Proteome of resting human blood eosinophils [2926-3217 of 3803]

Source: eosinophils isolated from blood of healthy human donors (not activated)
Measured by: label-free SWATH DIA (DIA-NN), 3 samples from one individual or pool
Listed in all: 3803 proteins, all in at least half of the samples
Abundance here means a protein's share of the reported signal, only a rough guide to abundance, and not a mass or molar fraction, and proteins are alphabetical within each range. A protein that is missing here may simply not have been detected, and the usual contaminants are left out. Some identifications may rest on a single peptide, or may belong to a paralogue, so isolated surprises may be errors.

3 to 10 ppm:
symbol,accession,name
AAAS,Q9NRG9,Aladin
AACS,Q86V21,Acetoacetyl-CoA synthetase
AARS2,Q5JTZ9,"Alanine--tRNA ligase, mitochondrial"
ACACA,Q13085,Acetyl-CoA carboxylase 1
ACAD9,Q9H845,"Complex I assembly factor ACAD9, mitochondrial"
ACADS,P16219,"Short-chain specific acyl-CoA dehydrogenase, mitochondrial"
AGK,Q53H12,"Acylglycerol kinase, mitochondrial"
ALG5,Q9Y673,Dolichyl-phosphate beta-glucosyltransferase
ANKS1A,Q92625,Ankyrin repeat and SAM domain-containing protein 1A
ARFGAP1,Q8N6T3,ADP-ribosylation factor GTPase-activating protein 1
ARFGAP3,Q9NP61,ADP-ribosylation factor GTPase-activating protein 3
ARMC1,Q9NVT9,Armadillo repeat-containing protein 1
ATAD3A,Q9NVI7,ATPase family AAA domain-containing protein 3A
ATG5,Q9H1Y0,Autophagy protein 5
ATP6AP2,O75787,Renin receptor
ATXN10,Q9UBB4,Ataxin-10
BAG2,O95816,BAG family molecular chaperone regulator 2
BCAS2,O75934,Pre-mRNA-splicing factor SPF27
BCL10,O95999,B-cell lymphoma/leukemia 10
BICD2,Q8TD16,Protein bicaudal D homolog 2
BPGM,P07738,Bisphosphoglycerate mutase
BRD3,Q15059,Bromodomain-containing protein 3
BRD4,O60885,Bromodomain-containing protein 4
BRMS1,Q9HCU9,Breast cancer metastasis-suppressor 1
CARD8,Q9Y2G2,Caspase recruitment domain-containing protein 8
CCDC12,Q8WUD4,Coiled-coil domain-containing protein 12
CCZ1B/CCZ1,P86790,Vacuolar fusion protein CCZ1 homolog B
CD84,Q9UIB8,SLAM family member 5
CDK5,Q00535,Cyclin-dependent kinase 5
CENPC,Q03188,Centromere protein C
CEPT1,Q9Y6K0,Choline/ethanolaminephosphotransferase 1
CETN2,P41208,Centrin-2
CFAP20,Q9Y6A4,Cilia- and flagella-associated protein 20
CFDP1,Q9UEE9,Craniofacial development protein 1
CFI,P05156,Complement factor I
CHERP,Q8IWX8,Calcium homeostasis endoplasmic reticulum protein
CHKB,Q9Y259,Choline/ethanolamine kinase
CIAPIN1,Q6FI81,Anamorsin
CLIC4,Q9Y696,Chloride intracellular channel protein 4
CLPTM1,O96005,Putative lipid scramblase CLPTM1
CNBP,P62633,CCHC-type zinc finger nucleic acid binding protein
CNIH4,Q9P003,Protein cornichon homolog 4
COMMD10,Q9Y6G5,COMM domain-containing protein 10
COPS7A,Q9UBW8,COP9 signalosome complex subunit 7a
CPOX,P36551,"Oxygen-dependent coproporphyrinogen-III oxidase, mitochondrial"
CPSF1,Q10570,Cleavage and polyadenylation specificity factor subunit 1
CTDSP1,Q9GZU7,Carboxy-terminal domain RNA polymerase II polypeptide A small phosphatase 1
CUL4A,Q13619,Cullin-4A
CYLD,Q9NQC7,Ubiquitin carboxyl-terminal hydrolase CYLD
DAPP1,Q9UN19,Dual adapter for phosphotyrosine and 3-phosphotyrosine and 3-phosphoinositide
DCTN6,O00399,Dynactin subunit 6
DDAH1,O94760,"N(G),N(G)-dimethylarginine dimethylaminohydrolase 1"
DDX41,Q9UJV9,Probable ATP-dependent RNA helicase DDX41
DEGS1,O15121,Sphingolipid delta(4)-desaturase DES1
DGUOK,Q16854,"Deoxyguanosine kinase, mitochondrial"
DHX57,Q6P158,Putative ATP-dependent RNA helicase DHX57
DIS3L2,Q8IYB7,DIS3-like exonuclease 2
DOK1,Q99704,Docking protein 1
DPF2,Q92785,Zinc finger protein ubi-d4
DUSP3,P51452,Dual specificity protein phosphatase 3
DYNLT1,P63172,Dynein light chain Tctex-type 1
EEPD1,Q7L9B9,Endonuclease/exonuclease/phosphatase family domain-containing protein 1
EHBP1L1,Q8N3D4,EH domain-binding protein 1-like protein 1
EIF2A,Q9BY44,Eukaryotic translation initiation factor 2A
EIF2B4,Q9UI10,Translation initiation factor eIF2B subunit delta
EIF2B5,Q13144,Translation initiation factor eIF2B subunit epsilon
EIF4G3/EIF4G1,O43432,Eukaryotic translation initiation factor 4 gamma 3
EIPR1,Q53HC9,EARP and GARP complex-interacting protein 1
EMC1,Q8N766,ER membrane protein complex subunit 1
EMC2,Q15006,ER membrane protein complex subunit 2
EPN2,O95208,Epsin-2
EXOC6,Q8TAG9,Exocyst complex component 6
EXOSC4,Q9NPD3,Exosome complex component RRP41
EXOSC7,Q15024,Exosome complex component RRP42
EXOSC9,Q06265,Exosome complex component RRP45
F13A1,P00488,Coagulation factor XIII A chain
FADD,Q13158,FAS-associated death domain protein
FAM91A1,Q658Y4,Protein FAM91A1
FASN,P49327,Fatty acid synthase
FCHO1,O14526,F-BAR domain only protein 1
FCN1,O00602,Ficolin-1
FIBP,O43427,Acidic fibroblast growth factor intracellular-binding protein
FUNDC2,Q9BWH2,FUN14 domain-containing protein 2
G3BP2,Q9UN86,Ras GTPase-activating protein-binding protein 2
GATAD2A,Q86YP4,Transcriptional repressor p66-alpha
GCLM,P48507,Glutamate--cysteine ligase regulatory subunit
GDF10,P55107,Growth/differentiation factor 10
GEMIN4,P57678,Gem-associated protein 4
GFPT1,Q06210,Glutamine--fructose-6-phosphate aminotransferase [isomerizing] 1
GIGYF2,Q6Y7W6,GRB10-interacting GYF protein 2
GNA15,P30679,Guanine nucleotide-binding protein subunit alpha-15
GNL1,P36915,Guanine nucleotide-binding protein-like 1
GOLGA3,Q08378,Golgin subfamily A member 3
GOLGA7,Q7Z5G4,Golgin subfamily A member 7
GOLPH3,Q9H4A6,Golgi phosphoprotein 3
GPAA1,O43292,GPI-anchor transamidase component GPAA1
GPX3,P22352,Glutathione peroxidase 3
GSK3B,P49841,Glycogen synthase kinase-3 beta
GSKIP,Q9P0R6,GSK3B-interacting protein
GTF2A1,P52655,Transcription initiation factor IIA subunit 1
GTF2F1,P35269,General transcription factor IIF subunit 1
GTF3C5,Q9Y5Q8,General transcription factor 3C polypeptide 5
HDAC6,Q9UBN7,Protein deacetylase HDAC6
HDDC2,Q7Z4H3,5'-deoxynucleotidase HDDC2
HDHD5,Q9BXW7,Haloacid dehalogenase-like hydrolase domain-containing 5
HECTD3,Q5T447,E3 ubiquitin-protein ligase HECTD3
HMBS,P08397,Porphobilinogen deaminase
HMGN5,P82970,High mobility group nucleosome-binding domain-containing protein 5
HNRNPLL,Q8WVV9,Heterogeneous nuclear ribonucleoprotein L-like
HPF1,Q9NWY4,Histone PARylation factor 1
IDE,P14735,Insulin-degrading enzyme
IDH3B,O43837,"Isocitrate dehydrogenase [NAD] subunit beta, mitochondrial"
IDH3G,P51553,"Isocitrate dehydrogenase [NAD] subunit gamma, mitochondrial"
IGFLR1,Q9H665,IGF-like family receptor 1
INTS13,Q9NVM9,Integrator complex subunit 13
IPO8/IPO7,O15397,Importin-8
IRS2,Q9Y4H2,Insulin receptor substrate 2
ITGB7,P26010,Integrin beta-7
ITPR1,Q14643,"Inositol 1,4,5-trisphosphate-gated calcium channel ITPR1"
JAK1,P23458,Tyrosine-protein kinase JAK1
KAT7,O95251,Histone acetyltransferase KAT7
KDM1A,O60341,Lysine-specific histone demethylase 1A
KPNA1,P52294,Importin subunit alpha-5
KTN1,Q86UP2,Kinectin
LACTB2,Q53H82,Endoribonuclease LACTB2
LEO1,Q8WVC0,RNA polymerase-associated protein LEO1
LIG1,P18858,DNA ligase 1
LIG4,P49917,DNA ligase 4
LILRB3/LILRA6/LILRB2/…,O75022,Leukocyte immunoglobulin-like receptor subfamily B member 3
LONP1,P36776,"Lon protease homolog, mitochondrial"
LPXN,O60711,Leupaxin
LRBA,P50851,Lipopolysaccharide-responsive and beige-like anchor protein
LTB4R,Q15722,Leukotriene B4 receptor 1
LYST,Q99698,Lysosomal-trafficking regulator
MAFG,O15525,Transcription factor MafG
MAN2C1,Q9NTJ4,Alpha-mannosidase 2C1
MAP4K2,Q12851,Mitogen-activated protein kinase kinase kinase kinase 2
MDC1,Q14676,Mediator of DNA damage checkpoint protein 1
MED20,Q9H944,Mediator of RNA polymerase II transcription subunit 20
METTL3,Q86U44,N(6)-adenosine-methyltransferase catalytic subunit METTL3
MGST3,O14880,"Glutathione S-transferase 3, mitochondrial"
MICU2,Q8IYU8,"Calcium uptake protein 2, mitochondrial"
MORF4L1,Q9UBU8,Mortality factor 4-like protein 1
MPG,P29372,DNA-3-methyladenine glycosylase
MRPL47,Q9HD33,Large ribosomal subunit protein uL29m
MSI2,Q96DH6,RNA-binding protein Musashi homolog 2
MT-ATP6,P00846,ATP synthase F(0) complex subunit a
MTM1,Q13496,Myotubularin
MTMR14,Q8NCE2,"Phosphatidylinositol-3,5-bisphosphate 3-phosphatase MTMR14"
MYCBP2,O75592,E3 ubiquitin-protein ligase MYCBP2
MYO5A,Q9Y4I1,Unconventional myosin-Va
NAA50,Q9GZZ1,N-alpha-acetyltransferase 50
NDUFA5,Q16718,NADH dehydrogenase [ubiquinone] 1 alpha subcomplex subunit 5
NDUFA6,P56556,NADH dehydrogenase [ubiquinone] 1 alpha subcomplex subunit 6
NDUFB3,O43676,NADH dehydrogenase [ubiquinone] 1 beta subcomplex subunit 3
NDUFB7,P17568,NADH dehydrogenase [ubiquinone] 1 beta subcomplex subunit 7
NDUFB9,Q9Y6M9,NADH dehydrogenase [ubiquinone] 1 beta subcomplex subunit 9
NDUFS8,O00217,"NADH dehydrogenase [ubiquinone] iron-sulfur protein 8, mitochondrial"
NECAP1,Q8NC96,Adaptin ear-binding coat-associated protein 1
NELFB,Q8WX92,Negative elongation factor B
NELFCD,Q8IXH7,Negative elongation factor C/D
NELFE,P18615,Negative elongation factor E
NFKBIB,Q15653,NF-kappa-B inhibitor beta
NINJ1,Q92982,Ninjurin-1
NKIRAS2,Q9NYR9,NF-kappa-B inhibitor-interacting Ras-like protein 2
NPC1,O15118,NPC intracellular cholesterol transporter 1
NR3C1,P04150,Glucocorticoid receptor
NRDC,O43847,Nardilysin
NTMT1,Q9BV86,N-terminal Xaa-Pro-Lys N-methyltransferase 1
NUB1,Q9Y5A7,NEDD8 ultimate buster 1
NUDT16/NUDT16L1,Q96DE0,U8 snoRNA-decapping enzyme
NUDT19,A8MXV4,Acyl-coenzyme A diphosphatase NUDT19
NUP133,Q8WUM0,Nuclear pore complex protein Nup133
NUP160,Q12769,Nuclear pore complex protein Nup160
NUP35,Q8NFH5,Nucleoporin NUP35
OR4X2,Q8NGF9,Olfactory receptor 4X2
OSBPL1A,Q9BXW6,Oxysterol-binding protein-related protein 1
OSBPL2,Q9H1P3,Oxysterol-binding protein-related protein 2
OSBPL9,Q96SU4,Oxysterol-binding protein-related protein 9
OSTC,Q9NRP0,Oligosaccharyltransferase complex subunit OSTC
OXR1,Q8N573,Oxidation resistance protein 1
PABPC4,Q13310,Polyadenylate-binding protein 4
PAF1,Q8N7H5,RNA polymerase II-associated factor 1 homolog
PAIP1,Q9H074,Polyadenylate-binding protein-interacting protein 1
PARN,O95453,Poly(A)-specific ribonuclease PARN
PARP4,Q9UKK3,Protein mono-ADP-ribosyltransferase PARP4
PAXBP1,Q9Y5B6,PAX3- and PAX7-binding protein 1
PCIF1,Q9H4Z3,mRNA (2'-O-methyladenosine-N(6)-)-methyltransferase
PDCL3,Q9H2J4,Phosducin-like protein 3
PDHX,O00330,"Pyruvate dehydrogenase protein X component, mitochondrial"
PDK3,Q15120,"[Pyruvate dehydrogenase (acetyl-transferring)] kinase isozyme 3, mitochondrial"
PFKFB4,Q16877,"6-phosphofructo-2-kinase/fructose-2,6-bisphosphatase 4"
PGM3,O95394,Phosphoacetylglucosamine mutase
PHF6,Q8IWS0,PHD finger protein 6
PIGBOS1,A0A0B4J2F0,Protein PIGBOS1
PIK3AP1,Q6ZUJ8,Phosphoinositide 3-kinase adapter protein 1
PIK3R4,Q99570,Phosphoinositide 3-kinase regulatory subunit 4
PIP4P2,Q8N4L2,"Type 2 phosphatidylinositol 4,5-bisphosphate 4-phosphatase"
PMPCA,Q10713,Mitochondrial-processing peptidase subunit alpha
POLR2H,P52434,"DNA-directed RNA polymerases I, II, and III subunit RPABC3"
PPIF,P30405,"Peptidyl-prolyl cis-trans isomerase F, mitochondrial"
PPP1R12C,Q9BZL4,Protein phosphatase 1 regulatory subunit 12C
PPP2R5C/PPP2R5D,Q13362,Serine/threonine-protein phosphatase 2A 56 kDa regulatory subunit gamma isoform
PRAF2,O60831,PRA1 family protein 2
PRKD2,Q9BZL6,Serine/threonine-protein kinase D2
PRPF39,Q86UA1,Pre-mRNA-processing factor 39
PRPF4,O43172,U4/U6 small nuclear ribonucleoprotein Prp4
PRUNE1,Q86TP1,Exopolyphosphatase PRUNE1
PSMG1,O95456,Proteasome assembly chaperone 1
PTER,Q96BW5,N-acetyltaurine hydrolase
PTGR3,Q8N4Q0,Prostaglandin reductase 3
PTPN22,Q9Y2R2,Tyrosine-protein phosphatase non-receptor type 22
PTPRCAP,Q14761,Protein tyrosine phosphatase receptor type C-associated protein
QSOX2,Q6ZRP7,Sulfhydryl oxidase 2
QTRT1,Q9BXR0,Queuine tRNA-ribosyltransferase catalytic subunit 1
RAB3A,P20336,Ras-related protein Rab-3A
RABIF,P47224,Guanine nucleotide exchange factor MSS4
RABL3,Q5HYI8,Rab-like protein 3
RALGAPA2,Q2PPJ7,Ral GTPase-activating protein subunit alpha-2
RALGAPB,Q86X10,Ral GTPase-activating protein subunit beta
RAPGEF6,Q8TEU7,Rap guanine nucleotide exchange factor 6
RBM10,P98175,RNA-binding protein 10
RBM15,Q96T37,RNA-binding protein 15
RCOR1,Q9UKL0,REST corepressor 1
REPS1,Q96D71,RalBP1-associated Eps domain-containing protein 1
RFC3,P40938,Replication factor C subunit 3
RFC4,P35249,Replication factor C subunit 4
RIF1,Q5UIP0,Telomere-associated protein RIF1
RNF126,Q9BV68,E3 ubiquitin-protein ligase RNF126
RNF20,Q5VTR2,E3 ubiquitin-protein ligase BRE1A
RPAP3,Q9H6T3,RNA polymerase II-associated protein 3
RPS27L,Q71UM5,Ribosomal protein eS27-like
SAP30BP,Q9UHR5,SAP30-binding protein
SDF2,Q99470,Stromal cell-derived factor 2
SEC11C,Q9BY50,Signal peptidase complex catalytic subunit SEC11C
SEH1L,Q96EE3,Nucleoporin SEH1
SELENOF,O60613,Selenoprotein F
SHC1,P29353,SHC-transforming protein 1
SKIC2,Q15477,Superkiller complex protein 2
SKIC3,Q6PGP7,Superkiller complex protein 3
SLC17A5,Q9NRA2,Sialin
SLC25A40,Q8TBP6,Mitochondrial glutathione transporter SLC25A40
SLC27A3,Q5K4L6,Long-chain fatty acid transport protein 3
SLIRP,Q9GZT3,"SRA stem-loop-interacting RNA-binding protein, mitochondrial"
SMAP1,Q8IYB5,Stromal membrane-associated protein 1
SMARCB1,Q12824,SWI/SNF-related matrix-associated actin-dependent regulator of chromatin subfamily B member 1
SMC4,Q9NTJ3,Structural maintenance of chromosomes protein 4
SPECC1,Q5M775,Cytospin-B
SPG21,Q9NZD8,Maspardin
SPNS1,Q9H2V7,Protein spinster homolog 1
SRP19,P09132,Signal recognition particle 19 kDa protein
STEEP1,Q9H5V9,STING ER exit protein
STK38L,Q9Y2H1,Serine/threonine-protein kinase 38-like
STRN3,Q13033,Striatin-3
SUMF2,Q8NBJ7,Inactive C-alpha-formylglycine-generating enzyme 2
SYMPK,Q92797,Symplekin
SYNGR1,O43759,Synaptogyrin-1
TASOR,Q9UK61,Protein TASOR
TAX1BP3,O14907,Tax1-binding protein 3
TBL2,Q9Y4P3,Transducin beta-like protein 2
TEC,P42680,Tyrosine-protein kinase Tec
TESC,Q96BS2,Calcineurin B homologous protein 3
THOC1,Q96FV9,THO complex subunit 1
TLE3,Q04726,Transducin-like enhancer protein 3
TMED1,Q13445,Transmembrane emp24 domain-containing protein 1
TMEM106B,Q9NUM4,Transmembrane protein 106B
TMEM120A,Q9BXJ8,Transmembrane protein 120A
TMEM33,P57088,Transmembrane protein 33
TNFAIP2,Q03169,Tumor necrosis factor alpha-induced protein 2
TOE1,Q96GM8,Target of EGR1 protein 1
TOMM40,O96008,Mitochondrial import receptor subunit TOM40 homolog
TP53BP1,Q12888,TP53-binding protein 1
TRAPPC10,P48553,Trafficking protein particle complex subunit 10
TRAPPC8,Q9Y2L5,Trafficking protein particle complex subunit 8
TSPAN14,Q8NG11,Tetraspanin-14
UBFD1,O14562,Ubiquitin domain-containing protein UBFD1
UBQLN2/UBQLN1,Q9UHD9,Ubiquilin-2
UNC93B1,Q9H1C4,Protein unc-93 homolog B1
USP8,P40818,Ubiquitin carboxyl-terminal hydrolase 8
VEZF1,Q14119,Vascular endothelial zinc finger 1
VIPAS39,Q9H9C1,Spermatogenesis-defective protein 39 homolog
VPS33B,Q9H267,Vacuolar protein sorting-associated protein 33B
VPS45,Q9NRW7,Vacuolar protein sorting-associated protein 45
VPS51,Q9UID3,Vacuolar protein sorting-associated protein 51 homolog
VSTM1,Q6UX27,V-set and transmembrane domain-containing protein 1
WAPL,Q7Z5K2,Wings apart-like protein homolog
WDR18,Q9BV38,WD repeat-containing protein 18
WDR43,Q15061,WD repeat-containing protein 43
XAB2,Q9HCS7,Pre-mRNA-splicing factor SYF1
ZC3H15,Q8WU90,Zinc finger CCCH domain-containing protein 15
ZFPL1,O95159,Zinc finger protein-like 1
ZFR,Q96KR1,Zinc finger RNA-binding protein